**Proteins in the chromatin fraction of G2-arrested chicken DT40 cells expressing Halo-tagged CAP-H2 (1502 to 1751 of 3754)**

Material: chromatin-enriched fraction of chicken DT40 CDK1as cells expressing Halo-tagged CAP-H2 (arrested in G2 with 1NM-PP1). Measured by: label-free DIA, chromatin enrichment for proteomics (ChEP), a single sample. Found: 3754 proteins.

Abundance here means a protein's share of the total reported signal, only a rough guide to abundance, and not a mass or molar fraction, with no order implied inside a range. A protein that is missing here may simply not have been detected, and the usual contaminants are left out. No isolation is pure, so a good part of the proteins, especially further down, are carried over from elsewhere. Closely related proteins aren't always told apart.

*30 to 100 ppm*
GYF domain-containing protein (A0A8V0XAG1); SRCR domain-containing protein (A0A8V0XCP8); AT-rich interactive domain-containing protein 3 (A0A8V0ZNW6); Angio associated migratory cell protein (AAMP) [A0A8V0Z8Z5]; acetyl-CoA C-acetyltransferase (ACAT1) [A0A8V0XE68]; Shelterin complex subunit TPP1/Est3 domain-containing protein (ACD) [A0A8V0ZPF2]; Actin, beta (ACTB) [A0A8V0ZH84]; Actin-related protein 6 (ACTR6) [Q9DEE9]; Adducin 1 (ADD1) [A0A8V0YW97].
Adenylosuccinate lyase (ADSL) [P21265]; Adenylosuccinate synthetase isozyme 2 (ADSS2) [Q5ZJL5]; AHA1, activator of heat shock 90kDa 2 (yeast) (AHSA2) [E1BSW0]; Retinal dehydrogenase 2 (ALDH1A2) [O93344]; AP-1 complex subunit gamma (AP1G1) [A0A8V0Y093]; RBR-type E3 ubiquitin transferase (ARIH1) [A0A1D5PH50]; Armadillo repeat-containing protein 1 (ARMC1) [Q5ZMQ0]; Aryl hydrocarbon receptor nuclear translocator (ARNT) [A0A8V1AFH5]; Actin-related protein 2/3 complex subunit 3 (ARPC3) [A0A8V1A3U0].
Actin related protein 2/3 complex subunit 4 (ARPC4) [A0A8V0ZKS2]; Putative Polycomb group protein ASXL2 (ASXL2) [Q5ZM88]; ATPase family AAA domain containing 2B (ATAD2B) [A0A1D5PXZ4]; B-cell CLL/lymphoma 11A (BCL11A) [A0A1D5PMI2]; BCL9 like (BCL9L) [A0A8V1A080]; BRD4 interacting chromatin remodeling complex associated protein (BICRA) [A0A8V0YEZ5]; Biorientation of chromosomes in cell division 1 like 1 (BOD1L1) [A0A8V0Y0I4]; 3'(2'),5'-bisphosphate nucleotidase 1 (BPNT1) [A0A8V0YUH9]; Bromodomain containing 3 (BRD3) [E1C8U8].
Breast cancer metastasis-suppressor 1-like protein (BRMS1L) [Q5ZLL9]; MYG1 exonuclease (C12orf10) [A0A8V0ZZL9]; Chromosome 1 open reading frame 112 (C1orf112) [A0A8V0YNH9]; Splicing factor Cactin (CACTIN) [A0A8V1A7E7]; Caspase-3 (CASP3) [O93417]; Caspase 8 associated protein 2 (CASP8AP2) [A0A8V0XIV3]; Chromobox 8 (CBX8) [A0A8V1AIW2]; Coiled-coil domain-containing protein 174 (CCDC174) [Q5ZIH9]; Centrosomal AT-AC splicing factor (CCDC84) [A0A8V1A095].
Coiled-coil domain containing 97 (CCDC97) [A0A8V0XTD2]; Cyclin K (CCNK) [A0A8V0Z286]; M-phase inducer phosphatase (CDC25A) [A0A8V1A896]; Cell division protein kinase 5 (CDK5) [A0A8V1A7M2]; CDK5 regulatory subunit associated protein 3 (CDK5RAP3) [A0A8V0ZNV5]; Cyclin-dependent kinase 7 (CDK7) [A0A8V0Y2I5]; Histone H3-like centromeric protein A (CENPA) [Q6XXM1]; Centrosomal protein 97 (CEP97) [A0A8V0XK50]; Cilia- and flagella-associated protein 20 (CFAP20) [Q5ZHP3].
Chromodomain helicase DNA binding protein 1 like (CHD1L) [A0A8V1A5B5]; Lysine--tRNA ligase (CHST4) [A0A8V0Y121]; Calponin (CNN2) [A0A8V1ABH4]; CCR4-NOT transcription complex subunit 1 (CNOT1) [A0A8V0ZE30]; Conserved oligomeric Golgi complex subunit 2 (COG2) [A0A8V0XVQ4]; Coatomer subunit beta (COPB1) [Q5ZIA5]; Coatomer subunit gamma (COPG1) [A0A8V1A3D8]; Cleavage and polyadenylation specific factor 7 (CPSF7) [A0A8V0Z5S4]; histone acetyltransferase (CREBBP) [A0A8V0YW69].
Crystallin zeta (CRYZ) [A0A8V0ZZ17]; Citrate synthase (CS) [A0A8V1A0Y3]; Cysteine and glycine-rich protein 1 (CSRP1) [P67966]; Catenin delta 1 (CTNND1) [A0A3Q2U1A5]; Cullin 4B (CUL4B) [A0A8V0YLW8]; CWF19 like cell cycle control factor 2 (CWF19L2) [A0A8V0XJ94]; ATP-dependent RNA helicase DDX55 (DDX55) [Q5ZLN8]; Probable ATP-dependent RNA helicase DDX6 (DDX6) [Q5ZKB9]; Acetyltransferase component of pyruvate dehydrogenase complex (DLAT) [A0A8V0ZWH3].
dynamin GTPase (DNM1) [A0A8V1ACG4]; Deoxynucleotidyltransferase terminal-interacting protein 1 (DNTTIP1) [A0A8V0YU04]; tRNA-dihydrouridine(16/17) synthase (DUS1L) [A0A8V1AID9]; Enhancer of mRNA-decapping protein 4 (EDC4) [A0A1D5P1Q3]; Elongation factor 1-delta (EEF1D) [A0A8V0Y744]; Elongation factor like GTPase 1 (EFL1) [F1NZK8]; Eukaryotic translation initiation factor 3 subunit K (EIF3K) [A0A8V0Y9V5]; Eukaryotic translation initiation factor 3 subunit M (EIF3M) [Q5ZJ64]; Ankyrin repeat and KH domain containing 1 (EIF4EBP3) [A0A8V0XYX9].
Eukaryotic translation initiation factor 5A-2 (EIF5A2) [Q07460]; Transcription elongation factor 1 homolog (ELOF1) [A0A8V0XIL4]; Protein 4.1 (EPB41) [A0A8V0Z185]; General transcription and DNA repair factor IIH helicase subunit XPB (ERCC3) [F1NZ23]; ERCC excision repair 6 like, spindle assembly checkpoint helicase (ERCC6L) [A0A8V0YRH6]; Exosome component 1 (EXOSC1) [A0A8V0ZFF0]; Exosome component 2 (EXOSC2) [A0A1L1RZU7]; Ribosomal RNA-processing protein 40 (EXOSC3) [A0A8V0Y2R0]; Exosome complex component RRP45 (EXOSC9) [Q6B7Z6].
[histone H3]-lysine(27) N-trimethyltransferase (EZH1) [A0A1D5PTZ6]; Ezrin (EZR) [A0A8V0XUZ3]; Family with sequence similarity 98 member A (FAM98A) [Q5ZMB0]; peptidylprolyl isomerase (FKBP1A) [A0A8V0YN09]; YEATS domain-containing protein 4 (GAS41) [Q8UVS4]; G protein pathway suppressor 1 (GPS1) [A0A8V1AFR4]; G protein signaling modulator 1 (GPSM1) [A0A8V1AHY6]; Growth factor receptor bound protein 2 (GRB2) [A0A8V1APV6]; Eukaryotic peptide chain release factor GTP-binding subunit (GSPT2) [A0A1D5PYQ3].
General transcription factor IIH subunit (GTF2H2) [E1C9E6]; General transcription factor IIi (GTF2I) [A0A8V1ALY0]; enoyl-CoA hydratase (HADHA) [A0A8V0YB61]; Protein HIRA (HIRA) [A0A8V0ZXF8]; HMG-box containing 4 (HMGXB4) [A0A8V0YTE7]; 10 kDa heat shock protein, mitochondrial (HSPE1) [A0A8V0YR61]; Isocitrate dehydrogenase (IDH3A) [A0A8V1A4J0]; Integrator complex subunit 10 (INTS10) [Q5ZLS8]; Integrator complex subunit 14 (INTS14) [Q5ZK21].
Integrator complex subunit 4 (INTS4) [A0A8V0XEA1]; Importin 5 (IPO5) [A0A8V0XP15]; Importin 7 (IPO7) [A0A8V0ZGU8]; Importin 9 (IPO9) [F1NRZ6]; Interferon regulatory factor 2 binding protein 2 (IRF2BP2) [A0A8V0XZF3]; Jade family PHD finger 3 (JADE3) [A0A8V0XGU2]; KAT8 regulatory NSL complex subunit 3 (KANSL3) [H9L0K6]; Lysine acetyltransferase 14 (KAT14) [A0A8V0ZEF4]; Histone acetyltransferase (KAT2A) [A0A8V0ZTT2].
[histone H3]-dimethyl-L-lysine(36) demethylase (KDM2B) [A0A8V1A6W0]; Kinesin-like protein (KIF2A) [A0A1D5PBU5]; Kinetochore-localized astrin/SPAG5 binding protein (KNSTRN) [A0A8V0ZVE3]; LAS1 like ribosome biogenesis factor (LAS1L) [A0A8V0YSK4]; LIM domain-binding protein 1 (LDB1) [O42252]; Rho GTPase activating protein 30 (LOC101749378) [A0A8V1AGK1]; non-specific serine/threonine protein kinase (LOC101750560) [A0A8V0Y2F4]; Histone-lysine N-methyltransferase SETD1A (LOC107050768) [A0A8V0X702]; Nipped-B protein (LOC427025) [A0A8V0YME5].
Arf-GAP with coiled-coil, ANK repeat and PH domain-containing protein (LOC776173) [A0A8V0XEN4]; U6 snRNA-associated Sm-like protein LSm4 (LSM4) [A0A8V1AB52]; Leucine zipper protein 1 (LUZP1) [A0A8V0YPS1]; Dual specificity mitogen-activated protein kinase kinase 2 (MAP2K2) [A0A8V1AAM3]; mitogen-activated protein kinase (MAPK14) [A0A1D5PIQ5]; MAP3K12 binding inhibitory protein 1 (MBIP) [A0A8V0XDJ2]; Muscleblind like splicing regulator 3 (MBNL3) [A0A3Q2U027]; Chromatin modification-related protein MEAF6 (MEAF6) [Q5ZIX3]; Mediator of RNA polymerase II transcription subunit 14 (MED14) [A0A8V0XAD1].
Mediator of RNA polymerase II transcription subunit 26 (MED26) [A0A8V1AK99]; Mediator complex subunit 27 (MED27) [A0A8V1AGC1]; Protein MEMO1 (MEMO1) [A0A8V0XXE6]; N(6)-adenosine-methyltransferase non-catalytic subunit METTL14 (METTL14) [Q5ZK35]; Meningioma expressed antigen 5 (hyaluronidase) (MGEA5) [F1NU68]; SH3 domain-containing protein (MIA2) [A0A8V0XYE4]; MIA family member 3, ER export factor (MIA3) [A0A8V0YZN6]; CDK-activating kinase assembly factor MAT1 (MNAT1) [A0A8V0Z5A4]; MOB kinase activator 1A (MOB1A) [A0A8V0ZFL4].
Mannose-6-phosphate isomerase (MPI) [A0A1D5Q008]; Large ribosomal subunit protein mL43 (MRPL43) [A0A8V0Z6E3]; Myb/SANT-like DNA-binding domain-containing protein 2 (MSANTD2) [Q5ZHX5]; DNA mismatch repair protein (MSH3) [A0A8V0XSB3]; Myosin, heavy chain 10, non-muscle (MYH10) [A0A8V1AJQ0]; Unconventional myosin-Ig (MYO1G) [Q5ZMC2]; NEDD8-activating enzyme E1 regulatory subunit (NAE1) [Q5ZIE6]; Nucleosome assembly protein 1 like 1 (NAP1L1) [E1BZS2]; Nibrin (NBN) [A0A8V0YA70].
Condensin-2 complex subunit D3 (NCAPD3) [A0A8V1A9M5]; Nuclear receptor coactivator (NCOA2) [A0A8V0XK21]; Nuclear receptor coactivator (NCOA3) [A0A8V0ZYK0]; Nuclear receptor coactivator 6 (NCOA6) [A0A8V0ZRM6]; Neurogenic differentiation factor (NEUROD2) [A0A8V1AAI0]; 7-methylguanosine phosphate-specific 5'-nucleotidase (NT5C3B) [Q5ZKF6]; NudC domain containing 3 (NUDCD3) [A0A8V0Z8F9]; Casein kinase II subunit alpha' (P21869); Tubulin beta-2 chain (P32882).
Lissencephaly-1 homolog (PAFAH1B1) [Q9PTR5]; Paladin (PALD1) [Q8JHZ8]; Paired box 5 (PAX5) [A0A8V0XA07]; Protein-L-isoaspartate(D-aspartate) O-methyltransferase (PCMT1) [Q5F3N1]; Programmed cell death 6 (PDCD6) [F1NHD8]; Prefoldin subunit 5 (PFDN5) [A0A1D5NXK7]; Glycerol-3-phosphate phosphatase (PGP) [F1NAX3]; Prohibitin-2 (PHB2) [Q5ZMN3]; GPI ethanolamine phosphate transferase 3 (PIGO) [A0A8V0Y584].
Peptidyl-prolyl cis-trans isomerase (PIN4) [F1NCD7]; PIN2 (TERF1) interacting telomerase inhibitor 1 (PINX1) [A0A8V0YA09]; RNA-binding protein PNO1 (PNO1) [Q5F414]; DNA-directed RNA polymerase subunit beta (POLR3B) [A0A8V0Y347]; Phosphopantothenoylcysteine synthetase (PPCS) [A0A3Q2UEL1]; Protein phosphatase methylesterase 1 (PPME1) [A0A8V0XFZ1]; Serine/threonine-protein phosphatase 4 regulatory subunit 2 (PPP4R2) [Q5ZMU6]; Protein phosphatase 6 regulatory subunit 2 (PPP6R2) [A0A8V0XL34]; PR/SET domain 2 (PRDM2) [A0A8V0Z9W2].
cAMP-dependent protein kinase type II-alpha regulatory subunit (PRKAR2A) [A0A8V0Z8R3]; Protein kinase C (PRKCQ) [A0A8V0XNK8]; Protein arginine N-methyltransferase 7 (PRMT7) [Q5ZIB9]; Phosphoserine aminotransferase (PSAT1) [A0A8V0YSF7]; Proteasome 26S subunit, ATPase 6 (PSMC6) [A0A1L1RP66]; 26S proteasome non-ATPase regulatory subunit 11 (PSMD11) [A0A8V0ZZV1]; 26S proteasome non-ATPase regulatory subunit 13 (PSMD13) [P84169]; Proteasome 26S subunit, non-ATPase 14 (PSMD14) [E1C6N0]; Pyrroline-5-carboxylate reductase (PYCR1) [A0A1D5PKK0].
RAB guanine nucleotide exchange factor 1 (RABGEF1) [A0A8V1AP21]; RB binding protein 5, histone lysine methyltransferase complex subunit (RBBP5) [Q5ZLX3]; RNA binding motif protein 7 (RBM7) [F1NGK7]; Uncharacterized protein KIAA1143 homolog (RCJMB04_19n18) [Q5ZJ97]; Arginine-glutamic acid dipeptide repeats (RERE) [A0A8V0Z1Z4]; RNA exonuclease 1 homolog (REXO1) [A0A8V1AIJ8]; Raftlin (RFTN1) [Q7SZI5]; Regulatory factor X associated ankyrin containing protein (RFXANK) [A0A8V1AKE2]; Ring finger protein 113B (RNF113B) [A0A8V0ZLA4].
RING-type E3 ubiquitin transferase (RNF168) [A0A8V1A2A1]; Phosphatidylinositol-3-phosphatase SAC1 (SACM1L) [A0A8V0Z8V8]; Sin3A associated protein 30 (SAP30) [A0A8V0XEU3]; Protein transport protein sec16 (SEC16A) [A0A8V1A7G0]; Vesicle-trafficking protein SEC22b (SEC22B) [Q5ZJW4]; SEC24 homolog D, COPII coat complex component (SEC24D) [A0A8V0XSA6]; SUMO specific peptidase 1 (SENP1) [A0A8V1A2A9]; Septin (SEPTIN2) [A0A8V1A0E1]; Septin (SEPTIN6) [A0A8V0YPA2].
SET domain containing 5 (SETD5) [A0A8V0ZCR6]; Histone-lysine N-methyltransferase SETDB2 (SETDB2) [A0A8V0XBN8]; SHC binding and spindle associated 1 (SHCBP1) [A0A8V0ZUM9]; Serine hydroxymethyltransferase (SHMT1) [A0A8V0YWC0]; SWI/SNF-related matrix-associated actin-dependent regulator of chromatin subfamily A containing DEAD/H box 1 (SMARCAD1) [A0A8V0XPD1]; Single-strand-selective monofunctional uracil-DNA glycosylase 1 (SMUG1) [A0A8V0ZWB7]; Sm protein F (SNRPF) [A0A1L1RSB5]; Protein Spindly (SPDL1) [A0A8V0Y6K7]; Spindlin-Z (SPINZ) [Q90WG1].
Sorcin (SRI) [A0A8V0XPG3]; Signal recognition particle 14 kDa protein (SRP14) [A0A8V0ZVK0]; Transcription initiation factor TFIID subunit 12 (TAF12) [A0A8V0YTS2]; TATA box-binding protein-associated factor RNA polymerase I subunit B (TAF1B) [A0A8V0XJ20]; TATA-box binding protein associated factor 3 (TAF3) [F1NZW0]; Elongin-C (TCEB1) [Q5ZJT7]; Tyrosyl-DNA phosphodiesterase 2 (TDP2) [F1NW29]; Telomeric repeat-binding factor (TERF1) [A0A8V0XEG3]; Transcription factor A, mitochondrial (TFAM) [A0A8V0XZX8].
Thimet oligopeptidase (THOP1) [A0A8V1AES1]; TATA element modulatory factor 1 (TMF1) [A0A8V0ZBG5]; Tumor protein D52 like 2 (TPD52L2) [A0A8V0ZVB1]; Tripartite motif containing 24 (TRIM24) [A0A8V0YII6]; Tripartite motif containing 7.2 (TRIM7.2) [A0A8V0X6T5]; Outer dynein arm-docking complex subunit 4 (TTC25) [A0A8V0ZSQ0]; TTK protein kinase (TTK) [A0A8V0XCY6]; E1 ubiquitin-activating enzyme (UBA7) [A0A8V1AC19]; Ubiquitin conjugating enzyme E2 O (UBE2O) [A0A8V1ACU3].
Ubiquitin conjugating enzyme E2 Q1 (UBE2Q1) [A0A1D5NVE2]; Ubiquitin-protein ligase E3A (UBE3A) [A0A8V0YL05]; Ubiquitin protein ligase E3 component n-recognin 4 (UBR4) [A0A8V0ZKZ2]; UBX domain-containing protein 7 (UBXN7) [A0A8V1A041]; Ubiquitin fusion degradation 1 like (yeast) (UFD1L) [A0A8V0ZZT4]; E3 ubiquitin-protein ligase UHRF (UHRF2) [A0A8V0YPN2]; Uridine 5'-monophosphate synthase (UMPS) [A0A8V0ZCP5]; Uracil phosphoribosyltransferase homolog (UPRT) [Q5ZIJ8]; Ubiquitin carboxyl-terminal hydrolase 13 (USP13) [E1BY77].
Ubiquitin carboxyl-terminal hydrolase 28 (USP28) [Q5ZID5]; U3 small nucleolar RNA-associated protein 11 (UTP11) [E1BU24]; Vestigial like family member 4 (VGLL4) [F1NEM0]; Vacuolar protein sorting-associated protein 35 (VPS35) [A0A8V0ZWE2]; Protein kinase domain-containing protein (VRK3) [A0A8V0Z9B7]; E3 ubiquitin-protein ligase (WWP2) [A0A8V0XT86]; X-ray repair cross complementing 6 (XRCC6) [A0A8V0Y1U0]; Tyrosine--tRNA ligase, cytoplasmic (YARS1) [Q5ZJ08]; Y-box-binding protein 1 (YBX1) [Q06066].
Zinc finger CCHC domain-containing protein 8 (ZCCHC8) [A0A8V1A321]; Zinc finger CCCH-type with G patch domain-containing protein (ZGPAT) [A0A8V1A871]; Zinc finger MIZ-type containing 1 (ZMIZ1) [A0A8V0ZB76]; C2H2-type domain-containing protein (ZNF512B) [A0A8V1A479]; Zinc finger protein 609 (ZNF609) [A0A8V0ZWE7]; Zinc finger protein 654 (ZNF654) [A0A8V0XXG7]; Zinc finger HIT-type containing 6 (ZNHIT6) [A0A8V0ZS18].